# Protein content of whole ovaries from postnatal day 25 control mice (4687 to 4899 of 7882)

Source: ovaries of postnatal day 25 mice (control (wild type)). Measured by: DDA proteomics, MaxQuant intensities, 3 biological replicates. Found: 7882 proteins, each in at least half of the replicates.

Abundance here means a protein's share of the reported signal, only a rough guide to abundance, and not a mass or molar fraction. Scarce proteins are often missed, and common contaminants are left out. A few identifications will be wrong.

| Rank | Gene | Protein | Amount (ppm) | Found in |
| --- | --- | --- | --- | --- |
| 4687 | Abcb8 | Mitochondrial potassium channel ATP-binding subunit | 25 | 3/3 |
| 4688 | Mrps35 | Small ribosomal subunit protein mS35 | 25 | 3/3 |
| 4689 | Dnajc17 | DnaJ homolog subfamily C member 17 | 25 | 3/3 |
| 4690 | Notch2 | Neurogenic locus notch homolog protein 2 | 25 | 3/3 |
| 4691 | Foxk2 | Forkhead box protein K2 | 25 | 3/3 |
| 4692 | Myl4 | Myosin light chain 4 | 25 | 3/3 |
| 4693 | Fbxo4 | F-box only protein 4 | 25 | 3/3 |
| 4694 | Ctcf | Transcriptional repressor CTCF | 25 | 3/3 |
| 4695 | Rraga | Ras-related GTP-binding protein A | 25 | 3/3 |
| 4696 | Bcar1 | Breast cancer anti-estrogen resistance protein 1 | 25 | 3/3 |
| 4697 | Rac2 | Ras-related C3 botulinum toxin substrate 2 | 25 | 3/3 |
| 4698 | Trappc12 | Trafficking protein particle complex subunit 12 | 25 | 3/3 |
| 4699 | Pym1 | Partner of Y14 and mago | 25 | 3/3 |
| 4700 | Slc39a6 | Zinc transporter ZIP6 | 25 | 3/3 |
| 4701 | Ddx56 | Probable ATP-dependent RNA helicase DDX56 | 25 | 3/3 |
| 4702 | Cnnm3 | Metal transporter CNNM3 | 25 | 3/3 |
| 4703 | Cyth1 | Cytohesin-1 | 25 | 3/3 |
| 4704 | Rfx1 | MHC class II regulatory factor RFX1 | 25 | 3/3 |
| 4705 | Klkb1 | Plasma kallikrein | 25 | 3/3 |
| 4706 | Gpatch11 | G patch domain-containing protein 11 | 25 | 3/3 |
| 4707 | Ccdc9 | Coiled-coil domain-containing protein 9 | 25 | 3/3 |
| 4708 | Ednra | Endothelin-1 receptor | 25 | 3/3 |
| 4709 | Snx4 | Sorting nexin-4 | 25 | 3/3 |
| 4710 | Htt | Huntingtin | 25 | 3/3 |
| 4711 | Ggact | Gamma-glutamylaminecyclotransferase | 25 | 3/3 |
| 4712 | Krr1 | KRR1 small subunit processome component homolog | 25 | 3/3 |
| 4713 | Stxbp3 | Syntaxin-binding protein 3 | 25 | 3/3 |
| 4714 | Atp11c | Phospholipid-transporting ATPase 11C | 25 | 3/3 |
| 4715 | Ahdc1 | Transcription factor Gibbin | 25 | 3/3 |
| 4716 | Irs1 | Insulin receptor substrate 1 | 25 | 3/3 |
| 4717 | Dmpk | Myotonin-protein kinase | 25 | 3/3 |
| 4718 | Usp42 | Ubiquitin carboxyl-terminal hydrolase 42 | 25 | 3/3 |
| 4719 | Psmc3ip | Homologous-pairing protein 2 homolog | 25 | 3/3 |
| 4720 | Sppl2a | Signal peptide peptidase-like 2A | 25 | 3/3 |
| 4721 | Eif2ak4 | eIF-2-alpha kinase GCN2 | 25 | 3/3 |
| 4722 | Pdrg1 | p53 and DNA damage-regulated protein 1 | 25 | 3/3 |
| 4723 | Dgkz | Diacylglycerol kinase zeta | 25 | 3/3 |
| 4724 | Pmf1 | Polyamine-modulated factor 1 | 25 | 3/3 |
| 4725 | Igdcc4 | Immunoglobulin superfamily DCC subclass member 4 | 25 | 3/3 |
| 4726 | Adgrl2 | Adhesion G protein-coupled receptor L2 | 25 | 3/3 |
| 4727 | Slc25a35 | Solute carrier family 25 member 35 | 25 | 3/3 |
| 4728 | Qpctl | Glutaminyl-peptide cyclotransferase-like protein | 25 | 3/3 |
| 4729 | Rgs3 | Regulator of G-protein signaling 3 | 25 | 3/3 |
| 4730 | Klhl9 | Kelch-like protein 9 | 25 | 3/3 |
| 4731 | Nop14 | Nucleolar protein 14 | 25 | 3/3 |
| 4732 | Slc25a18 | Mitochondrial glutamate carrier 2 | 25 | 3/3 |
| 4733 | Pom121 | Nuclear envelope pore membrane protein POM 121 | 25 | 3/3 |
| 4734 | Spta1 | Spectrin alpha chain, erythrocytic 1 | 25 | 3/3 |
| 4735 | Ndc1 | Nucleoporin NDC1 | 25 | 3/3 |
| 4736 | Epb41l1 | Band 4.1-like protein 1 | 25 | 3/3 |
| 4737 | Prim2 | DNA primase large subunit | 25 | 3/3 |
| 4738 | Atxn1l | Ataxin-1-like | 25 | 3/3 |
| 4739 | Meaf6 | Chromatin modification-related protein MEAF6 | 25 | 3/3 |
| 4740 | Asah2 | Neutral ceramidase | 25 | 2/3 |
| 4741 | Agfg2 | Arf-GAP domain and FG repeat-containing protein 2 | 25 | 3/3 |
| 4742 | Rft1 | Man(5)GlcNAc(2)-PP-dolichol translocation protein RFT1 | 25 | 3/3 |
| 4743 | Sos1 | Son of sevenless homolog 1 | 25 | 3/3 |
| 4744 | Commd5 | COMM domain-containing protein 5 | 25 | 3/3 |
| 4745 | Pmm1 | Phosphomannomutase 1 | 25 | 3/3 |
| 4746 | Cap2 | Adenylyl cyclase-associated protein 2 | 25 | 3/3 |
| 4747 | Ccnh | Cyclin-H | 25 | 3/3 |
| 4748 | Apaf1 | Apoptotic protease-activating factor 1 | 25 | 3/3 |
| 4749 | Fndc3a | Fibronectin type-III domain-containing protein 3A | 25 | 3/3 |
| 4750 | Crocc | Rootletin | 25 | 3/3 |
| 4751 | Nkap | NF-kappa-B-activating protein | 25 | 3/3 |
| 4752 | Kctd1 | BTB/POZ domain-containing protein KCTD1 | 25 | 3/3 |
| 4753 | Tcf7 | Transcription factor 7 | 25 | 3/3 |
| 4754 | Brap | BRCA1-associated protein | 25 | 3/3 |
| 4755 | Itga8 | Integrin alpha-8 | 25 | 3/3 |
| 4756 | Golm1 | Golgi membrane protein 1 | 24 | 3/3 |
| 4757 | Tfdp1 | Transcription factor Dp-1 | 24 | 3/3 |
| 4758 | Htatip2 | Protein HTATIP2 | 24 | 3/3 |
| 4759 | Prkd3 | Serine/threonine-protein kinase D3 | 24 | 3/3 |
| 4760 | Icam2 | Intercellular adhesion molecule 2 | 24 | 3/3 |
| 4761 | Maob | Amine oxidase [flavin-containing] B | 24 | 3/3 |
| 4762 | Prxl2b | Prostamide/prostaglandin F synthase | 24 | 3/3 |
| 4763 | Map3k5 | Mitogen-activated protein kinase kinase kinase 5 | 24 | 3/3 |
| 4764 | Araf | Serine/threonine-protein kinase A-Raf | 24 | 3/3 |
| 4765 | Pwp2 | Periodic tryptophan protein 2 homolog | 24 | 3/3 |
| 4766 | Dpyd | Dihydropyrimidine dehydrogenase [NADP(+)] | 24 | 3/3 |
| 4767 | Stx6 | Syntaxin-6 | 24 | 3/3 |
| 4768 | Vps41 | Vacuolar protein sorting-associated protein 41 homolog | 24 | 3/3 |
| 4769 | Trim24 | Transcription intermediary factor 1-alpha | 24 | 3/3 |
| 4770 | Cnot6 | CCR4-NOT transcription complex subunit 6 | 24 | 3/3 |
| 4771 | Ubr3 | E3 ubiquitin-protein ligase UBR3 | 24 | 3/3 |
| 4772 | Vill | Villin-like protein | 24 | 3/3 |
| 4773 | Naa38 | N-alpha-acetyltransferase 38, NatC auxiliary subunit | 24 | 3/3 |
| 4774 | Akap13 | A-kinase anchor protein 13 | 24 | 3/3 |
| 4775 | Nradd | Death domain-containing membrane protein NRADD | 24 | 3/3 |
| 4776 | Washc5 | WASH complex subunit 5 | 24 | 3/3 |
| 4777 | Slc39a10 | Zinc transporter ZIP10 | 24 | 3/3 |
| 4778 | Pdlim2 | PDZ and LIM domain protein 2 | 24 | 3/3 |
| 4779 | Rpp14 | Ribonuclease P protein subunit p14 | 24 | 3/3 |
| 4780 | Ltbp1 | Latent-transforming growth factor beta-binding protein 1 | 24 | 3/3 |
| 4781 | Man2b2 | Epididymis-specific alpha-mannosidase | 24 | 3/3 |
| 4782 | Slc44a1 | Choline transporter-like protein 1 | 24 | 3/3 |
| 4783 | Sp100 | Nuclear autoantigen Sp-100 | 24 | 3/3 |
| 4784 | Llgl1 | Lethal(2) giant larvae protein homolog 1 | 24 | 3/3 |
| 4785 | Exoc1 | Exocyst complex component 1 | 24 | 3/3 |
| 4786 | Atpaf2 | ATP synthase mitochondrial F1 complex assembly factor 2 | 24 | 3/3 |
| 4787 | Med24 | Mediator of RNA polymerase II transcription subunit 24 | 24 | 3/3 |
| 4788 | Zfyve19 | Abscission/NoCut checkpoint regulator | 24 | 3/3 |
| 4789 | Lmo4 | LIM domain transcription factor LMO4 | 24 | 3/3 |
| 4790 | Gnai1 | Guanine nucleotide-binding protein G(i) subunit alpha-1 | 24 | 3/3 |
| 4791 | Ap1s2 | AP-1 complex subunit sigma-2 | 24 | 3/3 |
| 4792 | Ube4a | Ubiquitin conjugation factor E4 A | 24 | 3/3 |
| 4793 | Galns | N-acetylgalactosamine-6-sulfatase | 24 | 3/3 |
| 4794 | Eml3 | Echinoderm microtubule-associated protein-like 3 | 24 | 3/3 |
| 4795 | Myo9b | Unconventional myosin-IXb | 24 | 3/3 |
| 4796 | Gng11 | Guanine nucleotide-binding protein G(I)/G(S)/G(O) subunit gamma-11 | 24 | 3/3 |
| 4797 | Smtnl2 | Smoothelin-like protein 2 | 24 | 3/3 |
| 4798 | Cradd | Death domain-containing protein CRADD | 24 | 3/3 |
| 4799 | Exog | Nuclease EXOG, mitochondrial | 24 | 3/3 |
| 4800 | Wdr59 | GATOR2 complex protein WDR59 | 24 | 3/3 |
| 4801 | Chaf1a | Chromatin assembly factor 1 subunit A | 24 | 3/3 |
| 4802 | Dph7 | Diphthine methyltransferase | 24 | 3/3 |
| 4803 | Filip1l | Filamin A-interacting protein 1-like | 24 | 3/3 |
| 4804 | Bloc1s3 | Biogenesis of lysosome-related organelles complex 1 subunit 3 | 24 | 3/3 |
| 4805 | Exosc10 | Exosome complex component 10 | 24 | 3/3 |
| 4806 | Mrps2 | Small ribosomal subunit protein uS2m | 24 | 3/3 |
| 4807 | Ptpn9 | Tyrosine-protein phosphatase non-receptor type 9 | 24 | 3/3 |
| 4808 | Znf24 | Zinc finger protein 24 | 24 | 3/3 |
| 4809 | Taf10 | Transcription initiation factor TFIID subunit 10 | 24 | 3/3 |
| 4810 | Rpp25 | Ribonuclease P protein subunit p25 | 24 | 3/3 |
| 4811 | Rab33b | Ras-related protein Rab-33B | 24 | 3/3 |
| 4812 | Dph2 | 2-(3-amino-3-carboxypropyl)histidine synthase subunit 2 | 24 | 3/3 |
| 4813 | Gemin2 | Gem-associated protein 2 | 24 | 3/3 |
| 4814 | Exoc3 | Exocyst complex component 3 | 24 | 3/3 |
| 4815 | Uros | Uroporphyrinogen-III synthase | 24 | 3/3 |
| 4816 | Mmgt1 | ER membrane protein complex subunit 5 | 24 | 3/3 |
| 4817 | Unc119 | Protein unc-119 homolog A | 24 | 3/3 |
| 4818 | Gstm6 | Glutathione S-transferase Mu 6 | 24 | 3/3 |
| 4819 | Sun1 | SUN domain-containing protein 1 | 24 | 3/3 |
| 4820 | Mospd2 | Motile sperm domain-containing protein 2 | 24 | 3/3 |
| 4821 | Acot6 | Acyl-coenzyme A thioesterase 6 | 24 | 3/3 |
| 4822 | Chdh | Choline dehydrogenase, mitochondrial | 24 | 3/3 |
| 4823 | Vsig10 | V-set and immunoglobulin domain-containing protein 10 | 24 | 3/3 |
| 4824 | Ahsa2 | Activator of 90 kDa heat shock protein ATPase homolog 2 | 24 | 3/3 |
| 4825 | Adgre5 | Adhesion G protein-coupled receptor E5 | 24 | 3/3 |
| 4826 | Utp20 | Small subunit processome component 20 homolog | 24 | 3/3 |
| 4827 | Dcaf5 | DDB1- and CUL4-associated factor 5 | 24 | 3/3 |
| 4828 | Cnot7 | CCR4-NOT transcription complex subunit 7 | 24 | 3/3 |
| 4829 | Cdh3 | Cadherin-3 | 24 | 3/3 |
| 4830 | Trmt1l | tRNA (guanine(27)-N(2))-dimethyltransferase | 24 | 3/3 |
| 4831 | Cog8 | Conserved oligomeric Golgi complex subunit 8 | 24 | 3/3 |
| 4832 | Rbm12b2 | RNA-binding protein 12B-B | 24 | 3/3 |
| 4833 | Inpp5a | Inositol polyphosphate-5-phosphatase A | 24 | 3/3 |
| 4834 | Tubgcp3 | Gamma-tubulin complex component 3 | 24 | 3/3 |
| 4835 | Cetn2 | Centrin-2 | 24 | 3/3 |
| 4836 | Cog4 | Conserved oligomeric Golgi complex subunit 4 | 24 | 3/3 |
| 4837 | Gins1 | DNA replication complex GINS protein PSF1 | 24 | 3/3 |
| 4838 | Slc9a7 | Sodium/hydrogen exchanger 7 | 24 | 3/3 |
| 4839 | Ubtd2 | Ubiquitin domain-containing protein 2 | 24 | 3/3 |
| 4840 | Cd82 | CD82 antigen | 24 | 3/3 |
| 4841 | Ankle2 | Ankyrin repeat and LEM domain-containing protein 2 | 24 | 3/3 |
| 4842 | Ccz1 | Vacuolar fusion protein CCZ1 homolog | 24 | 3/3 |
| 4843 | Mical3 | [F-actin]-monooxygenase MICAL3 | 23 | 3/3 |
| 4844 | Ift25 | Intraflagellar transport protein 25 homolog | 23 | 3/3 |
| 4845 | Scaf4 | SR-related and CTD-associated factor 4 | 23 | 3/3 |
| 4846 | Wdr74 | WD repeat-containing protein 74 | 23 | 3/3 |
| 4847 | Nr3c1 | Glucocorticoid receptor | 23 | 3/3 |
| 4848 | Adgrg1 | Adhesion G-protein coupled receptor G1 | 23 | 3/3 |
| 4849 | Bok | Bcl-2-related ovarian killer protein | 23 | 3/3 |
| 4850 | Tbc1d13 | TBC1 domain family member 13 | 23 | 3/3 |
| 4851 | Mgat1 | Alpha-1,3-mannosyl-glycoprotein 2-beta-N-acetylglucosaminyltransferase | 23 | 3/3 |
| 4852 | Custos | Protein CUSTOS | 23 | 3/3 |
| 4853 | Syvn1 | E3 ubiquitin-protein ligase synoviolin | 23 | 3/3 |
| 4854 | Sema5a | Semaphorin-5A | 23 | 3/3 |
| 4855 | Mrgbp | MRG/MORF4L-binding protein | 23 | 3/3 |
| 4856 | Rnf14 | E3 ubiquitin-protein ligase RNF14 | 23 | 3/3 |
| 4857 | Psme4 | Proteasome activator complex subunit 4 | 23 | 3/3 |
| 4858 | Pdcd11 | Protein RRP5 homolog | 23 | 3/3 |
| 4859 | Eef1akmt1 | EEF1A lysine methyltransferase 1 | 23 | 3/3 |
| 4860 | Pip4k2c | Phosphatidylinositol 5-phosphate 4-kinase type-2 gamma | 23 | 3/3 |
| 4861 | Kcmf1 | E3 ubiquitin-protein ligase KCMF1 | 23 | 3/3 |
| 4862 | Cybc1 | Cytochrome b-245 chaperone 1 | 23 | 3/3 |
| 4863 | Wdr55 | WD repeat-containing protein 55 | 23 | 3/3 |
| 4864 | Tbc1d22a | TBC1 domain family member 22A | 23 | 3/3 |
| 4865 | Mlst8 | Target of rapamycin complex subunit LST8 | 23 | 3/3 |
| 4866 | Dffa | DNA fragmentation factor subunit alpha | 23 | 3/3 |
| 4867 | Gemin6 | Gem-associated protein 6 | 23 | 3/3 |
| 4868 | CS012_MOUSE | Protein C19orf12 homolog | 23 | 3/3 |
| 4869 | Cpeb1 | Cytoplasmic polyadenylation element-binding protein 1 | 23 | 3/3 |
| 4870 | Ppfia2 | Liprin-alpha-2 | 23 | 3/3 |
| 4871 | Armcx2 | Armadillo repeat-containing X-linked protein 2 | 23 | 3/3 |
| 4872 | Aasdhppt | L-aminoadipate-semialdehyde dehydrogenase-phosphopantetheinyl transferase | 23 | 3/3 |
| 4873 | Metap1d | Methionine aminopeptidase 1D, mitochondrial | 23 | 3/3 |
| 4874 | Arhgap6 | Rho GTPase-activating protein 6 | 23 | 3/3 |
| 4875 | Lrp6 | Low-density lipoprotein receptor-related protein 6 | 23 | 3/3 |
| 4876 | Rbm33 | RNA-binding protein 33 | 23 | 3/3 |
| 4877 | Ppp3cb | Serine/threonine-protein phosphatase 2B catalytic subunit beta isoform | 23 | 3/3 |
| 4878 | Parp12 | Protein mono-ADP-ribosyltransferase PARP12 | 23 | 3/3 |
| 4879 | Hbs1l | HBS1-like protein | 23 | 3/3 |
| 4880 | Sgce | Epsilon-sarcoglycan | 23 | 3/3 |
| 4881 | Sirpa | Tyrosine-protein phosphatase non-receptor type substrate 1 | 23 | 3/3 |
| 4882 | Kcp | Kielin/chordin-like protein | 23 | 3/3 |
| 4883 | Rnase4 | Ribonuclease 4 | 23 | 3/3 |
| 4884 | Ccny | Cyclin-Y | 23 | 3/3 |
| 4885 | Shank3 | SH3 and multiple ankyrin repeat domains protein 3 | 23 | 3/3 |
| 4886 | Crlf3 | Cytokine receptor-like factor 3 | 23 | 3/3 |
| 4887 | Lrrc8c | Volume-regulated anion channel subunit LRRC8C | 23 | 3/3 |
| 4888 | Suds3 | Sin3 histone deacetylase corepressor complex component SDS3 | 23 | 3/3 |
| 4889 | Tmem147 | BOS complex subunit TMEM147 | 23 | 3/3 |
| 4890 | Sod3 | Extracellular superoxide dismutase [Cu-Zn] | 23 | 3/3 |
| 4891 | Agap3 | Arf-GAP with GTPase, ANK repeat and PH domain-containing protein 3 | 23 | 3/3 |
| 4892 | Matn2 | Matrilin-2 | 23 | 3/3 |
| 4893 | Obi1 | ORC ubiquitin ligase 1 | 23 | 3/3 |
| 4894 | Chd5 | Chromodomain-helicase-DNA-binding protein 5 | 23 | 3/3 |
| 4895 | Ndufaf5 | Arginine-hydroxylase NDUFAF5, mitochondrial | 23 | 3/3 |
| 4896 | Scamp2 | Secretory carrier-associated membrane protein 2 | 23 | 3/3 |
| 4897 | Cpxm1 | Probable carboxypeptidase X1 | 23 | 3/3 |
| 4898 | Specc1 | Cytospin-B | 23 | 3/3 |
| 4899 | Xiap | E3 ubiquitin-protein ligase XIAP | 23 | 3/3 |